# Jon25Biii (Jonah 25Biii) in Drosophila melanogaster [Q9VMX9]

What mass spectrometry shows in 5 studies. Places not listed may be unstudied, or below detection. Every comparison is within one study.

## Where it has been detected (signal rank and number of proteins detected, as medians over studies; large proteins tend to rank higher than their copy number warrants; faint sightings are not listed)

* larva: #1500 of 5100 (2 studies, 430 to 2600)
* midgut: #800 of 1400 (2 studies, 620 to 970)

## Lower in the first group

* P. entomophila infection (6 h) vs uninfected, in dissected guts of adult male Drosophila melanogaster: 31x (n=5)
* P. entomophila infection (16 h) vs uninfected, in dissected guts of adult male Drosophila melanogaster: quantified only in male uninfected (n=5)
* P. entomophila infection (16 h) vs uninfected, in dissected guts of adult female Drosophila melanogaster: 65x (n=5)